## LOC100794152, Ubiquitin-like domain-containing protein, Glycine max

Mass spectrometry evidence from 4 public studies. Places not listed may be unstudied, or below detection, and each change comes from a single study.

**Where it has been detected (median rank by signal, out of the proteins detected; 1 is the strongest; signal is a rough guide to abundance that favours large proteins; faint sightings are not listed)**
- alternative protein food; #840 of 4300 (1 study)
- seed; #870 of 3500 (1 study)
- radicle; #1400 of 3100 (1 study)
- root; #3100 of 5500 (1 study)